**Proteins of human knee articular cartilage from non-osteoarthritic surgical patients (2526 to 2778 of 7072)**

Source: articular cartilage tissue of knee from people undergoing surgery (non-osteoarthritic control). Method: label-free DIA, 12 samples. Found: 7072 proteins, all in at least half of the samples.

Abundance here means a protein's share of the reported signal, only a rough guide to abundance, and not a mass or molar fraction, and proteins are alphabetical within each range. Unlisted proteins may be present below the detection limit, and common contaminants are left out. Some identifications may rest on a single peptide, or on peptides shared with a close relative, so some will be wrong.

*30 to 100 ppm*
- ACACB
- ADGRA2
- AGFG1
- AK4
- APOBEC3C
- CD2BP2
- CDK14
- CERCAM
- CETN2
- CHRDL2
- CLINT1
- CLPP
- COA3
- COLEC10
- CSNK2B
- DDA1
- DDRGK1
- DHCR7
- DNAJB6
- DNAJC5
- DSP
- DYNC1LI1
- EOGT
- EPN1
- ERC1
- FCGR3A
- FNDC1
- GAR1
- GLUL
- GOLPH3
- GPNMB
- HEPACAM
- HIP1
- IAH1
- ILVBL
- ISOC1
- JUP
- KDELR1
- KERA
- LAG3
- LETM1
- LPA
- LPAR1
- LUC7L
- MAPK9
- MCCC2
- MOCS2
- MRE11
- MTARC1
- MTX1
- NDUFB6
- NDUFB9
- NDUFC2
- NIF3L1
- NIPSNAP3B
- NUCB1
- OS9
- PAK2
- PALLD
- PALM
- PDE6D
- PHYKPL
- PML
- PMVK
- PPIE
- PPIH
- PPME1
- PSAP
- PSIP1
- PTPN1
- PYCARD
- SDK2
- SEPTIN5
- SGCB
- SH3PXD2B
- SLC19A3
- SMC1A
- SNAP23
- SNED1
- SRRT
- SRSF10
- SULT1A3/SULT1A4
- SYNPO
- TMEM167B
- TMEM35B
- TMOD1
- TMPO
- TTC38
- UBLCP1
- UBXN4
- VMA21
- WBP2
- WDR91
- WIPI2

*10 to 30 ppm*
- AAGAB
- ADSS1
- AGPAT3
- AIDA
- AKT2
- ALDH1A2
- APIP
- APPL2
- BCKDHA
- BET1
- CA5B
- CACYBP
- CCDC91
- CD302
- CD4
- CD53
- CD68
- CDK5RAP3
- CDKN2C
- CEP135
- CERS2
- COMMD5
- COPS5
- COPS7A
- CRAT
- CSNK1A1
- CTNNBL1
- CYP1B1
- DENND2D
- DHRS7B
- DIAPH1
- DKC1
- DNAJA1
- DNAJC10
- DNAJC7
- DNM1L
- EDF1
- EEF1E1
- EEFSEC
- EIF1AX
- EIF3I
- ELANE
- EMC1
- ERAP2
- ETHE1
- FAM50A
- FECH
- FERRY3
- FHL3
- FLII
- FMNL3
- GIMAP5
- GSTZ1
- GTF2I
- GYG2
- HCLS1
- HK3
- HPCAL1
- HSPH1
- IGHV1-69
- IPO7
- ITGB3
- KRTCAP2
- LAMTOR1
- LDB3
- LEPR
- LNPEP
- LRRC25
- LZTFL1
- MAP1S
- MAPT
- MGAT1
- MICALL1
- MICU1
- MOB2
- MRAS
- MRI1
- MRPL43
- MRPS33
- MTA2
- MYLK
- MYO1E
- NMNAT1
- NT5C2
- NUBP2
- OAF
- OCIAD1
- P2RX4
- PALM2AKAP2
- PAPSS1
- PDE1B
- PDGFRB
- PI16
- PLBD2
- PNPLA8
- PPIF
- PPP2R5A
- PPP2R5B
- PPP2R5C
- PPP2R5D
- PRMT5
- PRPF8
- PSMG1
- PUM2
- QNG1
- RAB12
- RAB23
- RAB35
- RAB8B
- RAD50
- RANGAP1
- RAP2C
- RBP1
- RFX1
- RGS10
- RMDN2
- ROCK1
- RPIA
- RRM2B
- RUFY1
- SEC62
- SEPTIN6
- SIDT2
- SLC1A3
- SLC25A40
- SLC37A4
- SMAP1
- SMS
- SNX4
- SSRP1
- STAT6
- TBC1D15
- TBC1D17
- TBL2
- TCIRG1
- TFRC
- THOC7
- THTPA
- TIGAR
- TIMM44
- TIMM50
- TJP1
- TMCO1
- TMED1
- TMEM192
- TMEM41A
- TPP2
- TSG101
- TUBG1
- UFD1
- UNC45A
- UQCR11
- VWA5A
- WASHC4
- XYLT1
- YES1
- YIPF4
- ZNF207
- ZYX